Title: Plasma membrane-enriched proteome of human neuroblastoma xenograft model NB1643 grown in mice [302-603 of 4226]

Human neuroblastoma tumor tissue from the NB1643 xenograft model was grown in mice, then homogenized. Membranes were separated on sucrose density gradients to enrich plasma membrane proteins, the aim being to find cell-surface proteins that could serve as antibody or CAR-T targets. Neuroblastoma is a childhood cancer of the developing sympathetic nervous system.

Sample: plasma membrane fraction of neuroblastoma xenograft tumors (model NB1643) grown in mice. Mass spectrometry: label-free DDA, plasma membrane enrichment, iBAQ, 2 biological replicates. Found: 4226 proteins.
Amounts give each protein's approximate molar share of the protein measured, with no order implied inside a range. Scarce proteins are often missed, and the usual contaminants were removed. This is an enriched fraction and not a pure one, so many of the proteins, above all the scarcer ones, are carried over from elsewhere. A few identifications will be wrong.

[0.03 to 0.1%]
gene,name,known_location
ACTR1A,Alpha-centractin,cytoplasm and cytoskeleton
ACTR2,Actin-related protein 2,cytoplasm and cytoskeleton
AHCY,Adenosylhomocysteinase,cytoplasm and melanosome
AHSA1,Activator of 90 kDa heat shock protein ATPase homolog 1,cytoplasm and cytosol
ALCAM,CD166 antigen,cell membrane and cell projection
ALYREF,THO complex subunit 4,nucleus and cytoplasm
AP2B1,AP-2 complex subunit beta,cell membrane and membrane
APEX1,DNA repair nuclease/redox regulator APEX1,nucleus and nucleolus
APMAP,Adipocyte plasma membrane-associated protein,membrane
ARL6IP1,ADP-ribosylation factor-like protein 6-interacting protein 1,endomembrane system and endoplasmic reticulum
ARL8A,ADP-ribosylation factor-like protein 8A,late endosome membrane and lysosome
ARVCF,Splicing regulator ARVCF,cell junction and adherens junction
ATP2B1,Plasma membrane calcium-transporting ATPase 1,cell membrane and basolateral cell membrane
ATP5MF,"ATP synthase F(0) complex subunit f, mitochondrial",mitochondrion
ATP5MG,"ATP synthase F(0) complex subunit g, mitochondrial",mitochondrion
ATP6V1A,V-type proton ATPase catalytic subunit A,cytoplasm and cytosol
ATP6V1E1,V-type proton ATPase subunit E 1,apical cell membrane and cytoplasmic vesicle
ATP6V1G1,V-type proton ATPase subunit G 1,apical cell membrane
BCAP31,B-cell receptor-associated protein 31,endoplasmic reticulum
C1QBP,"Complement component 1 Q subcomponent-binding protein, mitochondrial",mitochondrion and nucleus
CACYBP,Calcyclin-binding protein,nucleus and cytoplasm
CAND1,Cullin-associated NEDD8-dissociated protein 1,cytoplasm and nucleus
CAPZA1,F-actin-capping protein subunit alpha-1,cytoplasm and cytoskeleton
CARHSP1,Calcium-regulated heat-stable protein 1,cytoplasm and p-body
CCT4,T-complex protein 1 subunit delta,cytoplasm and melanosome
CDC42,Cell division control protein 42 homolog,cell membrane and cytoplasm
CDH2,Cadherin-2,cell membrane and sarcolemma
CDIPT,CDP-diacylglycerol--inositol 3-phosphatidyltransferase,endoplasmic reticulum and cell membrane
CHGB,Secretogranin-1,secreted
CISD1,CDGSH iron-sulfur domain-containing protein 1,mitochondrion
CISD2,CDGSH iron-sulfur domain-containing protein 2,endoplasmic reticulum and mitochondrion
CLGN,Calmegin,endoplasmic reticulum
CNN3,Calponin-3,
CNP,"2',3'-cyclic-nucleotide 3'-phosphodiesterase",membrane and melanosome
CNPY2,Protein canopy homolog 2,endoplasmic reticulum
CNTFR,Ciliary neurotrophic factor receptor subunit alpha,cell membrane
COMT,Catechol O-methyltransferase,cytoplasm and cell membrane
COX4I1,"Cytochrome c oxidase subunit 4 isoform 1, mitochondrial",mitochondrion
COX5A,"Cytochrome c oxidase subunit 5A, mitochondrial",mitochondrion
COX5B,"Cytochrome c oxidase subunit 5B, mitochondrial",mitochondrion
COX6B1,Cytochrome c oxidase subunit 6B1,mitochondrion
CPE,Carboxypeptidase E,cytoplasmic vesicle and secretory vesicle
CSE1L,Exportin-2,cytoplasm and nucleus
CTNNA1,Catenin alpha-1,cytoplasm and cytoskeleton
CXCR4,C-X-C chemokine receptor type 4,cell membrane and cell junction
CYB5A,Cytochrome b5,endoplasmic reticulum and microsome membrane
CYC1,"Cytochrome c1, heme protein, mitochondrial",mitochondrion
CYP51A1,Lanosterol 14-alpha demethylase,endoplasmic reticulum and microsome membrane
DAD1,Dolichyl-diphosphooligosaccharide--protein glycosyltransferase subunit DAD1,endoplasmic reticulum
DBN1,Drebrin,cytoplasm and cell projection
DCTN2,Dynactin subunit 2,cytoplasm and cytoskeleton
DCX,Neuronal migration protein doublecortin,cytoplasm and cell projection
DDX39B,Spliceosome RNA helicase DDX39B,nucleus and cytoplasm
DDX55,ATP-dependent RNA helicase DDX55,nucleus and nucleoplasm
DDX6,Probable ATP-dependent RNA helicase DDX6,cytoplasm and p-body
DHCR7,7-dehydrocholesterol reductase,endoplasmic reticulum
DHRS7,Dehydrogenase/reductase SDR family member 7,endoplasmic reticulum
DNAJB11,DnaJ homolog subfamily B member 11,endoplasmic reticulum
DPM3,Dolichol-phosphate mannosyltransferase subunit 3,endoplasmic reticulum
DPYSL4,Dihydropyrimidinase-related protein 4,cytoplasm
DPYSL5,Dihydropyrimidinase-related protein 5,cytoplasm
DYNC1H1,Cytoplasmic dynein 1 heavy chain 1,cytoplasm and cytoskeleton
DYNC1I2,Cytoplasmic dynein 1 intermediate chain 2,cytoplasm and cytoskeleton
DYNLRB1,Dynein light chain roadblock-type 1,cytoplasm and cytoskeleton
EEF1A2,Elongation factor 1-alpha 2,endoplasmic reticulum
EEF1D,Elongation factor 1-delta,nucleus
EEF1G,Elongation factor 1-gamma,
EIF4A3,Eukaryotic initiation factor 4A-III,nucleus and cytoplasm
FAF2,FAS-associated factor 2,cytoplasm and lipid droplet
GDAP1,Ganglioside-induced differentiation-associated protein 1,mitochondrion and cytoplasm
GDAP1L1,Ganglioside-induced differentiation-associated protein 1-like 1,
GDPD1,Lysophospholipase D GDPD1,cytoplasm and membrane
GLO1,Lactoylglutathione lyase,
GNAZ,Guanine nucleotide-binding protein G(z) subunit alpha,membrane
GNG10,Guanine nucleotide-binding protein G(I)/G(S)/G(O) subunit gamma-10,cell membrane
GNG5,Guanine nucleotide-binding protein G(I)/G(S)/G(O) subunit gamma-5,cell membrane
GOSR2,Golgi SNAP receptor complex member 2,Golgi and endoplasmic reticulum
GPC2,Glypican-2,cell membrane and secreted
HMGB2,High mobility group protein B2,nucleus and chromosome
HMOX2,Heme oxygenase 2,microsome membrane and endoplasmic reticulum
HNRNPA1/HNRNPA1L2,Heterogeneous nuclear ribonucleoprotein A1,nucleus and cytoplasm
HNRNPA3,Heterogeneous nuclear ribonucleoprotein A3,nucleus
HNRNPU,Heterogeneous nuclear ribonucleoprotein U,nucleus and chromosome
HPRT1,Hypoxanthine-guanine phosphoribosyltransferase,cytoplasm
HSPA1B/HSPA1A,Heat shock 70 kDa protein 1B,cytoplasm and cytoskeleton
HSPA4,Heat shock 70 kDa protein 4,cytoplasm
HSPE1,"10 kDa heat shock protein, mitochondrial",mitochondrion
IDH2,"Isocitrate dehydrogenase [NADP], mitochondrial",mitochondrion
IGFBP2,Insulin-like growth factor-binding protein 2,secreted
ILF2,Interleukin enhancer-binding factor 2,nucleus and nucleolus
IMMT,MICOS complex subunit MIC60,mitochondrion
INA,Alpha-internexin,
IPO5,Importin-5,cytoplasm and nucleus
IPO9,Importin-9,cytoplasm and nucleus
ITGB1,Integrin beta-1,cell membrane and cell projection
JPT1,Jupiter microtubule associated homolog 1,nucleus and cytoplasm
L1CAM,Neural cell adhesion molecule L1,cell membrane and cell projection
LAMTOR1,Ragulator complex protein LAMTOR1,lysosome and late endosome membrane
LAMTOR4,Ragulator complex protein LAMTOR4,lysosome
LMAN2,Vesicular integral-membrane protein VIP36,endoplasmic reticulum and Golgi
LNPK,Endoplasmic reticulum junction formation protein lunapark,endoplasmic reticulum
LYN,Tyrosine-protein kinase Lyn,cell membrane and nucleus
MACROH2A1,Core histone macro-H2A.1,nucleus and chromosome
MANF,Mesencephalic astrocyte-derived neurotrophic factor,secreted and endoplasmic reticulum
MAP1LC3B/MAP1LC3B2,Microtubule-associated protein 1 light chain 3 beta,cytoplasmic vesicle and autophagosome membrane
MCFD2,Multiple coagulation factor deficiency protein 2,endoplasmic reticulum and Golgi
MIF,Macrophage migration inhibitory factor,secreted and cytoplasm
MSN,Moesin,cell membrane and cytoplasm
MT-ATP8,ATP synthase F(0) complex subunit 8,mitochondrion
MTDH,Protein LYRIC,endoplasmic reticulum and nucleus
MTPN,Myotrophin,cytoplasm and nucleus
MTX2,Metaxin-2,mitochondrion
MYH10,Myosin-10,cell projection and lamellipodium
MYL6,Myosin light polypeptide 6,
NAP1L1,Nucleosome assembly protein 1-like 1,nucleus and melanosome
NAP1L4,Nucleosome assembly protein 1-like 4,nucleus and cytoplasm
NAPA,Alpha-soluble NSF attachment protein,cell membrane
NDUFA8,NADH dehydrogenase [ubiquinone] 1 alpha subcomplex subunit 8,mitochondrion
NDUFB1,NADH dehydrogenase [ubiquinone] 1 beta subcomplex subunit 1,mitochondrion
NDUFS1,"NADH-ubiquinone oxidoreductase 75 kDa subunit, mitochondrial",mitochondrion
NDUFS3,"NADH dehydrogenase [ubiquinone] iron-sulfur protein 3, mitochondrial",mitochondrion
NDUFS4,"NADH dehydrogenase [ubiquinone] iron-sulfur protein 4, mitochondrial",mitochondrion
NENF,Neudesin,secreted and extracellular space
NIPSNAP1,Protein NipSnap homolog 1,mitochondrion
NRP1,Neuropilin-1,secreted and mitochondrion
NSF,Vesicle-fusing ATPase,cytoplasm
OCIAD2,OCIA domain-containing protein 2,endosome and mitochondrion
OSBPL8,Oxysterol-binding protein-related protein 8,endoplasmic reticulum and nucleus
OSTC,Oligosaccharyltransferase complex subunit OSTC,endoplasmic reticulum and membrane
OTUB1,Ubiquitin thioesterase OTUB1,cytoplasm
OXSR1,Serine/threonine-protein kinase OSR1,cytoplasm
PAFAH1B2,Platelet-activating factor acetylhydrolase IB subunit alpha2,cytoplasm
PALM,Paralemmin-1,cell membrane and cell projection
PANX1,Pannexin-1,cell membrane and endoplasmic reticulum
PARP1,Poly [ADP-ribose] polymerase 1,chromosome and nucleus
PFKM,"ATP-dependent 6-phosphofructokinase, muscle type",cytoplasm
PGD,"6-phosphogluconate dehydrogenase, decarboxylating",cytoplasm
PODXL2,Podocalyxin-like protein 2,membrane
PPP1CB,Serine/threonine-protein phosphatase PP1-beta catalytic subunit,cytoplasm and nucleus
PPP2CA,Serine/threonine-protein phosphatase 2A catalytic subunit alpha isoform,cytoplasm and nucleus
PRKCA,Protein kinase C alpha type,cytoplasm and cell membrane
PRXL2A,Peroxiredoxin-like 2A,cytoplasm and secreted
PSAP,Prosaposin,lysosome and secreted
PSMA1,Proteasome subunit alpha type-1,cytoplasm and nucleus
PSMA2,Proteasome subunit alpha type-2,cytoplasm and nucleus
PSMA4,Proteasome subunit alpha type-4,cytoplasm and nucleus
PSMA5,Proteasome subunit alpha type-5,cytoplasm and nucleus
PSMA6,Proteasome subunit alpha type-6,cytoplasm and nucleus
PSMA7,Proteasome subunit alpha type-7,cytoplasm and nucleus
PSMB3,Proteasome subunit beta type-3,cytoplasm and nucleus
PTBP1,Polypyrimidine tract-binding protein 1,nucleus
PTMS,Parathymosin,
RAB10,Ras-related protein Rab-10,cytoplasmic vesicle membrane and Golgi
RAB21,Ras-related protein Rab-21,endoplasmic reticulum and Golgi
RAB3A,Ras-related protein Rab-3A,cytoplasm and cytosol
RAB3D,Ras-related protein Rab-3D,cell membrane
RAB6A,Ras-related protein Rab-6A,Golgi and cytoplasmic vesicle
RACK1,Small ribosomal subunit protein RACK1,cell membrane and cytoplasm
RBBP4,Histone-binding protein RBBP4,nucleus and chromosome
RCN2,Reticulocalbin-2,endoplasmic reticulum
REEP5,Receptor expression-enhancing protein 5,endoplasmic reticulum and sarcoplasmic reticulum membrane
RFTN1,Raftlin,cell membrane and cytoplasm
RPL13A,Large ribosomal subunit protein uL13,cytoplasm
RPL15,Large ribosomal subunit protein eL15,cytoplasm
RPL17,Large ribosomal subunit protein uL22,cytoplasm
RPL18A,Large ribosomal subunit protein eL20,cytoplasm
RPL19,Large ribosomal subunit protein eL19,cytoplasm
RPL22,Large ribosomal subunit protein eL22,cytoplasm
RPL22L1,Ribosomal protein eL22-like,
RPL27,Large ribosomal subunit protein eL27,cytoplasm and cytosol
RPL27A,Large ribosomal subunit protein uL15,cytoplasm
RPL28,Large ribosomal subunit protein eL28,cytoplasm
RPL29,Large ribosomal subunit protein eL29,cytoplasm
RPL3,Large ribosomal subunit protein uL3,nucleus and nucleolus
RPL31,Large ribosomal subunit protein eL31,cytoplasm
RPL32,Large ribosomal subunit protein eL32,cytoplasm
RPL35,Large ribosomal subunit protein uL29,cytoplasm
RPL35A,Large ribosomal subunit protein eL33,cytoplasm
RPL38,Large ribosomal subunit protein eL38,cytoplasm
RPL6,Large ribosomal subunit protein eL6,cytoplasm and cytosol
RPS11,Small ribosomal subunit protein uS17,cytoplasm and nucleus
RPS12,Small ribosomal subunit protein eS12,cytoplasm and nucleus
RPS15A,Small ribosomal subunit protein uS8,cytoplasm and nucleus
RPS17,Small ribosomal subunit protein eS17,cytoplasm and nucleus
RPS2,Small ribosomal subunit protein uS5,cytoplasm and nucleus
RPS20,Small ribosomal subunit protein uS10,cytoplasm
RPS26/RPS26P11,Small ribosomal subunit protein eS26,cytoplasm and cytosol
RPS28,Small ribosomal subunit protein eS28,cytoplasm and cytosol
RPS3,Small ribosomal subunit protein uS3,cytoplasm and nucleus
RPS6,Small ribosomal subunit protein eS6,cytoplasm and nucleus
RPS8,Small ribosomal subunit protein eS8,cytoplasm and membrane
RTN4,Reticulon-4,endoplasmic reticulum and cell membrane
RUVBL1,RuvB-like 1,nucleus and nucleoplasm
RUVBL2,RuvB-like 2,nucleus and nucleoplasm
SARS1,"Serine--tRNA ligase, cytoplasmic",cytoplasm and nucleus
SCAMP5,Secretory carrier-associated membrane protein 5,cell membrane and Golgi
SCG3,Secretogranin-3,cytoplasmic vesicle and secretory vesicle
SEPTIN2,Septin-2,cytoplasm and cytoskeleton
SEPTIN7,Septin-7,cytoplasm and chromosome
SFXN1,Sideroflexin-1,mitochondrion
SFXN3,Sideroflexin-3,mitochondrion
SLC16A3,Monocarboxylate transporter 4,cell membrane and basolateral cell membrane
SLC25A11,Mitochondrial 2-oxoglutarate/malate carrier protein,mitochondrion
SLC25A3,Solute carrier family 25 member 3,mitochondrion
SLC31A1,High affinity copper uptake protein 1,cell membrane and early endosome membrane
SLC3A2,Amino acid transporter heavy chain SLC3A2,apical cell membrane and cell membrane
SPCS2,Signal peptidase complex subunit 2,endoplasmic reticulum
SPNS1,Protein spinster homolog 1,lysosome and mitochondrion
SPTAN1,"Spectrin alpha chain, non-erythrocytic 1",cytoplasm and cytoskeleton
SRP9,Signal recognition particle 9 kDa protein,cytoplasm
SRSF3,Serine/arginine-rich splicing factor 3,nucleus and cytoplasm
SSR3,Translocon-associated protein subunit gamma,endoplasmic reticulum
STIP1,Stress-induced-phosphoprotein 1,cytoplasm and nucleus
STOML2,"Stomatin-like protein 2, mitochondrial",cell membrane and mitochondrion
STX12,Syntaxin-12,endosome membrane and Golgi
STX1A,Syntaxin-1A,cytoplasmic vesicle and secretory vesicle
SV2A,Synaptic vesicle glycoprotein 2A,presynapse and cytoplasmic vesicle
SVIP,Small VCP/p97-interacting protein,membrane and smooth endoplasmic reticulum membrane
TAGLN2,Transgelin-2,
TBCA,Tubulin-specific chaperone A,cytoplasm and cytoskeleton
TCP1,T-complex protein 1 subunit alpha,cytoplasm and cytosol
TECR,Very-long-chain enoyl-CoA reductase,endoplasmic reticulum
THEM6,Protein THEM6,secreted
TM9SF2,Transmembrane 9 superfamily member 2,endosome membrane and Golgi
TM9SF3,Transmembrane 9 superfamily member 3,membrane
TMED4,Transmembrane emp24 domain-containing protein 4,endoplasmic reticulum
TMED7,Transmembrane emp24 domain-containing protein 7,endoplasmic reticulum and Golgi
TMED9,Transmembrane emp24 domain-containing protein 9,endoplasmic reticulum and Golgi
TMEM258,Dolichyl-diphosphooligosaccharide--protein glycosyltransferase subunit TMEM258,membrane and endoplasmic reticulum
TMEM43,Transmembrane protein 43,endoplasmic reticulum and nucleus
TMEM97,Sigma intracellular receptor 2,rough endoplasmic reticulum membrane and nucleus
TMX1,Thioredoxin-related transmembrane protein 1,endoplasmic reticulum and mitochondrion
TMX4,Thioredoxin-related transmembrane protein 4,nucleus and endoplasmic reticulum
TOMM40,Mitochondrial import receptor subunit TOM40 homolog,mitochondrion
TPM4,Tropomyosin alpha-4 chain,cytoplasm and cytoskeleton
UBA1,Ubiquitin-like modifier-activating enzyme 1,cytoplasm and mitochondrion
UBE2I,SUMO-conjugating enzyme UBC9,nucleus and cytoplasm
UBE2L3/UBE2L5,Ubiquitin-conjugating enzyme E2 L3,nucleus and cytoplasm
UBE2M,NEDD8-conjugating enzyme Ubc12,
UQCRFS1/UQCRFS1P1,"Cytochrome b-c1 complex subunit Rieske, mitochondrial",mitochondrion
VANGL2,Vang-like protein 2,cell membrane
VDAC3,Non-selective voltage-gated ion channel VDAC3,mitochondrion and membrane
VSNL1,Visinin-like protein 1,
XPO1,Exportin-1,cytoplasm and nucleus
XRCC5,X-ray repair cross-complementing protein 5,nucleus and nucleolus
YBX1,Y-box-binding protein 1,cytoplasm and nucleus

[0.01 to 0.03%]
gene_name,protein_name,known_location
ACTR3,Actin-related protein 3,cytoplasm and cytoskeleton
AKR1B1,Aldo-keto reductase family 1 member B1,cytoplasm
ARPC4,Actin-related protein 2/3 complex subunit 4,cytoplasm and cytoskeleton
ATP5PB,"ATP synthase peripheral stalk subunit b, mitochondrial",mitochondrion
ATP6V1F,V-type proton ATPase subunit F,cytoplasmic vesicle and secretory vesicle
CHCHD2/CHCHD2P9,Coiled-coil-helix-coiled-coil-helix domain-containing protein 2,nucleus and mitochondrion
DBI,Acyl-CoA-binding protein,endoplasmic reticulum and Golgi
DDAH1,"N(G),N(G)-dimethylarginine dimethylaminohydrolase 1",
DYNLT1,Dynein light chain Tctex-type 1,Golgi and cytoplasm
EPB41L3,Band 4.1-like protein 3,cytoplasm and cytoskeleton
ERGIC1,Endoplasmic reticulum-Golgi intermediate compartment protein 1,endoplasmic reticulum and Golgi
FABP6,Gastrotropin,cytoplasm and membrane
FARP1,"FERM, ARHGEF and pleckstrin domain-containing protein 1",cell membrane and synapse
GPRIN1,G protein-regulated inducer of neurite outgrowth 1,cell membrane and cell projection
GSTM2,Glutathione S-transferase Mu 2,cytoplasm
H2AX/H2AC1,Histone H2AX,nucleus and chromosome
HK1,Hexokinase-1,mitochondrion and cytoplasm
HNRNPA0,Heterogeneous nuclear ribonucleoprotein A0,nucleus
HNRNPA2B1,Heterogeneous nuclear ribonucleoproteins A2/B1,nucleus and nucleoplasm
HNRNPH1,Heterogeneous nuclear ribonucleoprotein H,nucleus and nucleoplasm
HSD17B11,Estradiol 17-beta-dehydrogenase 11,endoplasmic reticulum and lipid droplet
HSPA6/HSPA7,Heat shock 70 kDa protein 6,
HSPA9,"Stress-70 protein, mitochondrial",mitochondrion and nucleus
ILVBL,2-hydroxyacyl-CoA lyase 2,endoplasmic reticulum
KPNA2,Importin subunit alpha-1,cytoplasm and nucleus
LAMTOR3,Ragulator complex protein LAMTOR3,late endosome membrane
LETM1,Mitochondrial proton/calcium exchanger protein,mitochondrion
LHFPL2,LHFPL tetraspan subfamily member 2 protein,membrane
LMNB1,Lamin-B1,nucleus
NDUFA12,NADH dehydrogenase [ubiquinone] 1 alpha subcomplex subunit 12,mitochondrion
NDUFA3,NADH dehydrogenase [ubiquinone] 1 alpha subcomplex subunit 3,mitochondrion
NDUFB4,NADH dehydrogenase [ubiquinone] 1 beta subcomplex subunit 4,mitochondrion
NDUFV1,"NADH dehydrogenase [ubiquinone] flavoprotein 1, mitochondrial",mitochondrion
PFKP,"ATP-dependent 6-phosphofructokinase, platelet type",cytoplasm
PRDX3,"Thioredoxin-dependent peroxide reductase, mitochondrial",mitochondrion and cytoplasm
PRDX5,"Peroxiredoxin-5, mitochondrial",mitochondrion and cytoplasm
PSMB1,Proteasome subunit beta type-1,cytoplasm and nucleus
RAB18,Ras-related protein Rab-18,endoplasmic reticulum and Golgi
RAB6B,Ras-related protein Rab-6B,Golgi and endoplasmic reticulum
RCN1,Reticulocalbin-1,endoplasmic reticulum
ROR2,Tyrosine-protein kinase transmembrane receptor ROR2,cell membrane
RPL24,Large ribosomal subunit protein eL24,cytoplasm
RPS25,Small ribosomal subunit protein eS25,cytoplasm
RUFY3,Protein RUFY3,cytoplasm and endomembrane system
SCCPDH,Saccharopine dehydrogenase-like oxidoreductase,
SDHA,"Succinate dehydrogenase [ubiquinone] flavoprotein subunit, mitochondrial",mitochondrion
SLC7A1,High affinity cationic amino acid transporter 1,cell membrane
SLC7A5,Large neutral amino acids transporter small subunit 1,apical cell membrane and cell membrane
SPCS3,Signal peptidase complex subunit 3,endoplasmic reticulum
SPTBN1,"Spectrin beta chain, non-erythrocytic 1",cytoplasm and cytoskeleton
STX16,Syntaxin-16,Golgi and cytoplasm
TIPRL,TIP41-like protein,cytoplasm
TPM3,Tropomyosin alpha-3 chain,cytoplasm and cytoskeleton
TPT1,Translationally-controlled tumor protein,cytoplasm
TXNDC5,Thioredoxin domain-containing protein 5,endoplasmic reticulum
VTA1,Vacuolar protein sorting-associated protein VTA1 homolog,cytoplasm and endosome membrane